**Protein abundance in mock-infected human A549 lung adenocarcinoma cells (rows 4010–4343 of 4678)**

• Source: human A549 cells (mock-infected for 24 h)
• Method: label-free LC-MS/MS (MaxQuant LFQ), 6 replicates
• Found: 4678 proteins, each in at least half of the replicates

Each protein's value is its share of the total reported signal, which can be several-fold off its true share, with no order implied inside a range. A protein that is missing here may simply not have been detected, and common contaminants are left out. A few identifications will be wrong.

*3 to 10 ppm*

| symbol | protein name |
| --- | --- |
| AAMDC | Mth938 domain-containing protein |
| ABCB6 | ATP-binding cassette sub-family B member 6 |
| ABI2 | Abl interactor 2 |
| ACAD10 | Acyl-CoA dehydrogenase family member 10 |
| ACOT2 | Acyl-coenzyme A thioesterase 2, mitochondrial |
| ACOX3 | Peroxisomal acyl-coenzyme A oxidase 3 |
| ACYP2 | Acylphosphatase-2 |
| ADAM17 | Disintegrin and metalloproteinase domain-containing protein 17 |
| AFG2B | ATPase family gene 2 protein homolog B |
| AGA | N(4)-(beta-N-acetylglucosaminyl)-L-asparaginase |
| ANAPC10 | Anaphase-promoting complex subunit 10 |
| ANGPTL4 | Angiopoietin-related protein 4 |
| ANKRD2 | Ankyrin repeat domain-containing protein 2 |
| APLP2 | Amyloid beta precursor like protein 2 |
| ARHGEF12 | Rho guanine nucleotide exchange factor 12 |
| ARID1B | AT-rich interactive domain-containing protein 1B |
| ARMC10 | Armadillo repeat-containing protein 10 |
| ARMC6 | Armadillo repeat-containing protein 6 |
| ARMC8 | Armadillo repeat-containing protein 8 |
| ASL | Argininosuccinate lyase |
| ATR | Serine/threonine-protein kinase ATR |
| BAD | Bcl2-associated agonist of cell death |
| BCKDK | Branched-chain alpha-ketoacid dehydrogenase kinase |
| BOD1 | Biorientation of chromosomes in cell division protein 1 |
| BRD8 | Bromodomain-containing protein 8 |
| C14orf119 | Uncharacterized protein C14orf119 |
| C19orf47 | Uncharacterized protein C19orf47 |
| C1orf174 | UPF0688 protein C1orf174 |
| C7orf25 | UPF0415 protein C7orf25 |
| CACTIN | Splicing factor Cactin |
| CAMK1D | Calcium/calmodulin-dependent protein kinase type 1D |
| CAMLG | Guided entry of tail-anchored proteins factor CAMLG |
| CAPN7 | Calpain-7 |
| CASKIN2 | Caskin-2 |
| CBS | Cystathionine beta-synthase |
| CC2D1B | Coiled-coil and C2 domain-containing protein 1B |
| CCND3 | G1/S-specific cyclin-D3 |
| CCNK | Cyclin-K |
| CDC26 | Anaphase-promoting complex subunit CDC26 |
| CDK13 | Cyclin-dependent kinase 13 |
| CEBPZOS | Protein CEBPZOS |
| CENPB | Major centromere autoantigen B |
| CEP78 | Centrosomal protein of 78 kDa |
| CERS6 | Ceramide synthase 6 |
| CFAP298 | Cilia- and flagella-associated protein 298 |
| CHD2 | Chromodomain-helicase-DNA-binding protein 2 |
| CHEK1 | Serine/threonine-protein kinase Chk1 |
| CNNM4 | Metal transporter CNNM4 |
| COMMD6 | COMM domain-containing protein 6 |
| COMMD7 | COMM domain-containing protein 7 |
| CPNE8 | Copine-8 |
| CSNK1G1/CSNK1G2 | Casein kinase I isoform gamma-1 |
| CTDSPL2 | CTD small phosphatase-like protein 2 |
| DAP | Death-associated protein 1 |
| DCAF8 | DDB1- and CUL4-associated factor 8 |
| DHRS7B | Dehydrogenase/reductase SDR family member 7B |
| DLG5 | Disks large homolog 5 |
| DLGAP4 | Disks large-associated protein 4 |
| DMAC2 | Distal membrane-arm assembly complex protein 2 |
| DNAJC17 | DnaJ homolog subfamily C member 17 |
| DNAJC19 | Mitochondrial import inner membrane translocase subunit TIM14 |
| DPH6 | Diphthine--ammonia ligase |
| DSN1 | Kinetochore-associated protein DSN1 homolog |
| DUS3L | tRNA-dihydrouridine(47) synthase [NAD(P)(+)]-like |
| EEF2K | Eukaryotic elongation factor 2 kinase |
| ELMOD2 | ELMO domain-containing protein 2 |
| EMC8 | ER membrane protein complex subunit 8 |
| EPHX2 | Bifunctional epoxide hydrolase 2 |
| ERCC4 | DNA repair endonuclease XPF |
| ERF | ETS domain-containing transcription factor ERF |
| ERICH5 | Glutamate-rich protein 5 |
| ETFDH | Electron transfer flavoprotein-ubiquinone oxidoreductase, mitochondrial |
| FAM184B | Protein FAM184B |
| FAS | Tumor necrosis factor receptor superfamily member 6 |
| FBXO21 | F-box only protein 21 |
| FBXO30 | F-box only protein 30 |
| FGD6 | FYVE, RhoGEF and PH domain-containing protein 6 |
| FN1 | Fibronectin |
| FNBP4 | Formin-binding protein 4 |
| FRMD8 | FERM domain-containing protein 8 |
| FYCO1 | FYVE and coiled-coil domain-containing protein 1 |
| GABPA | GA-binding protein alpha chain |
| GALNT10 | Polypeptide N-acetylgalactosaminyltransferase 10 |
| GALT | Galactose-1-phosphate uridylyltransferase |
| GCC1 | GRIP and coiled-coil domain-containing protein 1 |
| GEMIN2 | Gem-associated protein 2 |
| GGPS1 | Geranylgeranyl pyrophosphate synthase |
| GKAP1 | G kinase-anchoring protein 1 |
| GLCE | D-glucuronyl C5-epimerase |
| GNAQ | Guanine nucleotide-binding protein G(q) subunit alpha |
| GOLGA7 | Golgin subfamily A member 7 |
| GOLM2 | Protein GOLM2 |
| GOLPH3L | Golgi phosphoprotein 3-like |
| GOSR2 | Golgi SNAP receptor complex member 2 |
| GPAT3 | Glycerol-3-phosphate acyltransferase 3 |
| GPATCH8 | G patch domain-containing protein 8 |
| GPX4 | Phospholipid hydroperoxide glutathione peroxidase GPX4 |
| GRAMD1B | Protein Aster-B |
| GRK2 | Beta-adrenergic receptor kinase 1 |
| GSTCD | Glutathione S-transferase C-terminal domain-containing protein |
| GTF2B | Transcription initiation factor IIB |
| GXYLT1 | Glucoside xylosyltransferase 1 |
| H6PD | GDH/6PGL endoplasmic bifunctional protein |
| HAUS4 | HAUS augmin-like complex subunit 4 |
| HAUS5 | HAUS augmin-like complex subunit 5 |
| HAX1 | HCLS1-associated protein X-1 |
| HIF1AN | Hypoxia-inducible factor 1-alpha inhibitor |
| HIGD2A | HIG1 domain family member 2A, mitochondrial |
| HINT3 | Adenosine 5'-monophosphoramidase HINT3 |
| HMGA2 | High mobility group protein HMGI-C |
| HMGN5 | High mobility group nucleosome-binding domain-containing protein 5 |
| HSD17B8 | (3R)-3-hydroxyacyl-CoA dehydrogenase |
| HSF1 | Heat shock factor protein 1 |
| HSPG2 | Basement membrane-specific heparan sulfate proteoglycan core protein |
| HUS1 | Checkpoint protein HUS1 |
| IFT122 | Intraflagellar transport protein 122 homolog |
| IGSF3 | Immunoglobulin superfamily member 3 |
| INTS12 | Integrator complex subunit 12 |
| IRF2BPL | Probable E3 ubiquitin-protein ligase IRF2BPL |
| ISCA1 | Iron-sulfur cluster assembly 1 homolog, mitochondrial |
| ISCA2 | Iron-sulfur cluster assembly 2 homolog, mitochondrial |
| ISG20L2 | Interferon-stimulated 20 kDa exonuclease-like 2 |
| ITGA5 | Integrin alpha-5 |
| KCNAB2 | Voltage-gated potassium channel subunit beta-2 |
| KCTD10 | BTB/POZ domain-containing adapter for CUL3-mediated RhoA degradation protein 3 |
| KIAA2013 | Uncharacterized protein KIAA2013 |
| KIDINS220 | Kinase D-interacting substrate of 220 kDa |
| KIF13A | Kinesin-like protein KIF13A |
| KIFC1 | Kinesin-like protein KIFC1 |
| KIN | DNA/RNA-binding protein KIN17 |
| KNSTRN | Small kinetochore-associated protein |
| KTI12 | Protein KTI12 homolog |
| LAMTOR4 | Ragulator complex protein LAMTOR4 |
| LIMS1 | LIM and senescent cell antigen-like-containing domain protein 1 |
| LZTFL1 | Leucine zipper transcription factor-like protein 1 |
| MAEA | E3 ubiquitin-protein transferase MAEA |
| MAN2B1 | Lysosomal alpha-mannosidase |
| MAP4K3 | Mitogen-activated protein kinase kinase kinase kinase 3 |
| MAPRE3 | Microtubule-associated protein RP/EB family member 3 |
| MARS2 | Methionine--tRNA ligase, mitochondrial |
| MBD2 | Methyl-CpG-binding domain protein 2 |
| MCCC1 | Methylcrotonoyl-CoA carboxylase subunit alpha, mitochondrial |
| MED12 | Mediator of RNA polymerase II transcription subunit 12 |
| MED18 | Mediator of RNA polymerase II transcription subunit 18 |
| MED23 | Mediator of RNA polymerase II transcription subunit 23 |
| MED29 | Mediator of RNA polymerase II transcription subunit 29 |
| MELTF | Melanotransferrin |
| METTL15 | 12S rRNA N(4)-cytidine methyltransferase METTL15 |
| METTL2A | tRNA N(3)-cytidine methyltransferase METTL2A |
| MGAT1 | Alpha-1,3-mannosyl-glycoprotein 2-beta-N-acetylglucosaminyltransferase |
| Mgu | Uroporphyrinogen-III synthase |
| MINPP1 | Multiple inositol polyphosphate phosphatase 1 |
| MNAT1 | CDK-activating kinase assembly factor MAT1 |
| MOB2 | MOB kinase activator 2 |
| MOCS3 | Adenylyltransferase and sulfurtransferase MOCS3 |
| MRC2 | C-type mannose receptor 2 |
| MRFAP1 | MORF4 family-associated protein 1 |
| MSRA | Mitochondrial peptide methionine sulfoxide reductase |
| MTCL2 | Microtubule cross-linking factor 2 |
| MTFMT | Methionyl-tRNA formyltransferase, mitochondrial |
| MTFR1 | Mitochondrial fission regulator 1 |
| MTIF3 | Translation initiation factor IF-3, mitochondrial |
| MTM1 | Myotubularin |
| MTR | Methionine synthase |
| MTRR | Methionine synthase reductase |
| MTX3 | Metaxin-3 |
| MVD | Diphosphomevalonate decarboxylase |
| NAA16 | N-alpha-acetyltransferase 16, NatA auxiliary subunit |
| NAA20 | N-alpha-acetyltransferase 20 |
| NACC1 | Nucleus accumbens-associated protein 1 |
| NADSYN1 | Glutamine-dependent NAD(+) synthetase |
| NBEA | Neurobeachin |
| NCOR1 | Nuclear receptor corepressor 1 |
| NECAP2 | Adaptin ear-binding coat-associated protein 2 |
| NEIL2 | Endonuclease 8-like 2 |
| NHSL3 | NHS-like protein 3 |
| NMRAL1 | NmrA-like family domain-containing protein 1 |
| NOSTRIN | Nostrin |
| NR2C2AP | Nuclear receptor 2C2-associated protein |
| NSMAF | Protein FAN |
| NSMCE2 | E3 SUMO-protein ligase NSE2 |
| NT5C3B | 7-methylguanosine phosphate-specific 5'-nucleotidase |
| NUMBL | Numb-like protein |
| NUSAP1 | Nucleolar and spindle-associated protein 1 |
| NXN | Nucleoredoxin |
| OCC1 | Overexpressed in colon carcinoma 1 protein |
| OCLN | Occludin |
| OPA3 | Optic atrophy 3 protein |
| ORC5 | Origin recognition complex subunit 5 |
| P3H4 | Endoplasmic reticulum protein SC65 |
| PAK1 | Serine/threonine-protein kinase PAK 1 |
| PARG | Poly(ADP-ribose) glycohydrolase |
| PBRM1 | Protein polybromo-1 |
| PCBD2 | Pterin-4-alpha-carbinolamine dehydratase 2 |
| PCCB | Propionyl-CoA carboxylase beta chain, mitochondrial |
| PCDH9 | Protocadherin-9 |
| PDE6D | Retinal rod rhodopsin-sensitive cGMP 3',5'-cyclic phosphodiesterase subunit delta |
| PEG10 | Retrotransposon-derived protein PEG10 |
| PHACTR4 | Phosphatase and actin regulator 4 |
| PIGG | GPI ethanolamine phosphate transferase 2, catalytic subunit |
| PIP4K2A | Phosphatidylinositol 5-phosphate 4-kinase type-2 alpha |
| PITHD1 | PITH domain-containing protein 1 |
| PKD2 | Polycystin-2 |
| PLEKHA1 | Pleckstrin homology domain-containing family A member 1 |
| PLIN2 | Perilipin-2 |
| PML | Protein PML |
| PMS2 | Mismatch repair endonuclease PMS2 |
| PNKD | Probable thioesterase PNKD |
| POGLUT1 | Protein O-glucosyltransferase 1 |
| POLE4 | DNA polymerase epsilon subunit 4 |
| POLR2D | DNA-directed RNA polymerase II subunit RPB4 |
| POMP | Proteasome maturation protein |
| PPFIBP2 | Liprin-beta-2 |
| PPIC | Peptidyl-prolyl cis-trans isomerase C |
| PPIL2 | RING-type E3 ubiquitin-protein ligase PPIL2 |
| PPP1R11 | E3 ubiquitin-protein ligase PPP1R11 |
| PPP2R5C | Serine/threonine-protein phosphatase 2A 56 kDa regulatory subunit gamma isoform |
| PRPF38B | Pre-mRNA-splicing factor 38B |
| PRR14L | Protein PRR14L |
| PTCD2 | Pentatricopeptide repeat-containing protein 2, mitochondrial |
| QTRT2 | Queuine tRNA-ribosyltransferase accessory subunit 2 |
| RAB22A | Ras-related protein Rab-22A |
| RABL3 | Rab-like protein 3 |
| RAD51C | DNA repair protein RAD51 homolog 3 |
| RANBP10 | Ran-binding protein 10 |
| RASSF2 | Ras association domain-containing protein 2 |
| RBM7 | RNA-binding protein 7 |
| RECQL5 | ATP-dependent DNA helicase Q5 |
| RELB | Transcription factor RelB |
| REPIN1 | DNA-binding protein REPIN1 |
| RHBDF2 | Inactive rhomboid protein 2 |
| RPP25 | Ribonuclease P protein subunit p25 |
| RPS6KA4 | Ribosomal protein S6 kinase alpha-4 |
| RPUSD2 | Pseudouridylate synthase RPUSD2 |
| RRN3 | RNA polymerase I-specific transcription initiation factor RRN3 |
| RRP36 | Ribosomal RNA processing protein 36 homolog |
| RSPO3 | R-spondin-3 |
| RUSF1 | RUS family member 1 |
| SARG | Specifically androgen-regulated gene protein |
| SCAF8 | SR-related and CTD-associated factor 8 |
| SCAMP2 | Secretory carrier-associated membrane protein 2 |
| SCML2 | Sex comb on midleg-like protein 2 |
| SDC4 | Syndecan-4 |
| SDF2L1 | Stromal cell-derived factor 2-like protein 1 |
| SELENOF | Selenoprotein F |
| SELENOH | Selenoprotein H |
| SEPHS2 | Selenide, water dikinase 2 |
| SERPINB8 | Serpin B8 |
| SERPINE2 | Glia-derived nexin |
| SGTB | Small glutamine-rich tetratricopeptide repeat-containing protein beta |
| SIRT3 | NAD-dependent protein deacetylase sirtuin-3, mitochondrial |
| SIRT5 | NAD-dependent protein deacylase sirtuin-5, mitochondrial |
| SLC25A15 | Mitochondrial ornithine transporter 1 |
| SLC25A16 | Solute carrier family 25 member 16 |
| SLC25A20 | Mitochondrial carnitine/acylcarnitine carrier protein |
| SLC4A7 | Sodium bicarbonate cotransporter 3 |
| SMAP1 | Stromal membrane-associated protein 1 |
| SMTN | Smoothelin |
| SMYD3 | Histone-lysine N-methyltransferase SMYD3 |
| SNUPN | Snurportin-1 |
| SNX15 | Sorting nexin-15 |
| SP1 | Transcription factor Sp1 |
| SPG21 | Maspardin |
| SPPL2A | Signal peptide peptidase-like 2A |
| SQLE | Squalene monooxygenase |
| SSNA1 | Microtubule nucleation factor SSNA1 |
| STAMBPL1 | AMSH-like protease |
| STEEP1 | STING ER exit protein |
| STK32C | Serine/threonine-protein kinase 32C |
| STX6 | Syntaxin-6 |
| STX8 | Syntaxin-8 |
| STXBP1 | Syntaxin-binding protein 1 |
| SUGP1 | SURP and G-patch domain-containing protein 1 |
| SUMO2 | Small ubiquitin-related modifier 2 |
| SZRD1 | SUZ RNA-binding domain-containing |
| TAB1 | TGF-beta-activated kinase 1 and MAP3K7-binding protein 1 |
| TAF7 | Transcription initiation factor TFIID subunit 7 |
| TAF9 | Transcription initiation factor TFIID subunit 9 |
| TAOK3 | Serine/threonine-protein kinase TAO3 |
| TBC1D4 | TBC1 domain family member 4 |
| TDP2 | Tyrosyl-DNA phosphodiesterase 2 |
| THBS1 | Thrombospondin-1 |
| THSD4 | Thrombospondin type-1 domain-containing protein 4 |
| TMED8 | Protein TMED8 |
| TMEM165 | Putative divalent cation/proton antiporter TMEM165 |
| TMEM65 | Transmembrane protein 65 |
| TMF1 | TATA element modulatory factor |
| TMX4 | Thioredoxin-related transmembrane protein 4 |
| TNPO2 | Transportin-2 |
| TP53BP2 | Apoptosis-stimulating of p53 protein 2 |
| TP53I11 | Tumor protein p53-inducible protein 11 |
| TRAFD1 | TRAF-type zinc finger domain-containing protein 1 |
| TRAM1 | Translocating chain-associated membrane protein 1 |
| TRAPPC13 | Trafficking protein particle complex subunit 13 |
| TRAPPC5 | Trafficking protein particle complex subunit 5 |
| TRIM32 | E3 ubiquitin-protein ligase TRIM32 |
| TRMT11 | tRNA (guanine(10)-N(2))-methyltransferase TRMT11 |
| TRMT61B | tRNA (adenine(58)-N(1))-methyltransferase, mitochondrial |
| TTC33 | Tetratricopeptide repeat protein 33 |
| TTF2 | Transcription termination factor 2 |
| TTK | Dual specificity protein kinase TTK |
| TXNRD2 | Thioredoxin reductase 2, mitochondrial |
| UBE2L6 | Ubiquitin/ISG15-conjugating enzyme E2 L6 |
| UBE4A | Ubiquitin conjugation factor E4 A |
| UCKL1 | Uridine-cytidine kinase-like 1 |
| ULK3 | Serine/threonine-protein kinase ULK3 |
| USP16 | Ubiquitin carboxyl-terminal hydrolase 16 |
| USP22 | Ubiquitin carboxyl-terminal hydrolase 22 |
| USP34 | Ubiquitin carboxyl-terminal hydrolase 34 |
| VAMP8 | Vesicle-associated membrane protein 8 |
| VIPAS39 | Spermatogenesis-defective protein 39 homolog |
| VPS13A | Intermembrane lipid transfer protein VPS13A |
| VPS37C | Vacuolar protein sorting-associated protein 37C |
| WDR6 | tRNA (34-2'-O)-methyltransferase regulator WDR6 |
| WDR7 | WD repeat-containing protein 7 |
| WRN | Bifunctional 3'-5' exonuclease/ATP-dependent helicase WRN |
| WRNIP1 | ATPase WRNIP1 |
| XPO4 | Exportin-4 |
| YAF2 | YY1-associated factor 2 |
| YEATS4 | YEATS domain-containing protein 4 |
| YIPF3 | Protein YIPF3 |
| YIPF6 | Protein YIPF6 |
| ZDHHC13 | Palmitoyltransferase ZDHHC13 |
| ZFX/ZFY | Zinc finger X-chromosomal protein |
| ZFYVE19 | Abscission/NoCut checkpoint regulator |
| ZMIZ1 | Zinc finger MIZ domain-containing protein 1 |
| ZMYM4 | Zinc finger MYM-type protein 4 |
| ZNF281 | Zinc finger protein 281 |
| ZNF574 | Zinc finger protein 574 |
| ZNF579 | Zinc finger protein 579 |
| ZNF609 | Zinc finger protein 609 |
| ZNF687 | Zinc finger protein 687 |
| ZNG1A/ZNG1B/ZNG1F | Zinc-regulated GTPase metalloprotein activator 1A |
| ZYG11B | Protein zyg-11 homolog B |